Rattus norvegicus DNA-directed RNA polymerases I and III subunit RPAC2 (Polr1d)

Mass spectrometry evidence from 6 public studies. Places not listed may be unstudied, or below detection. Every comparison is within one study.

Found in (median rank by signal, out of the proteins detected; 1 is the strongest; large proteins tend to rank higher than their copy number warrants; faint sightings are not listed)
bone marrow mesenchymal stromal cells; #2700 of 7300 (1 study)
atrial cardiomyocytes; #2200 of 4400 (1 study)
spinal cord; #4100 of 7100 (1 study)
INS-1E cells; #5100 of 10000 (1 study)
NR8383 cells; #3900 of 6000 (1 study)

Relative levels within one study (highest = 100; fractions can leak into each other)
fractions of INS-1E cells: cytoplasm 100, whole 44, membranes 30, nucleus 12

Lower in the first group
heart tissue of adult male Lewis rats; 25 Gy irradiation vs non-irradiated control, 3 days after: 1.3× (n=3)

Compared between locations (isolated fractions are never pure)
Rattus norvegicus INS-1E cells; cytoplasm vs total lysate: 1.8× higher (n=3)
Rattus norvegicus INS-1E cells; membrane fraction vs total lysate: 1.8× lower (n=3)
Rattus norvegicus INS-1E cells; nucleus vs total lysate: 3.8× lower (n=3)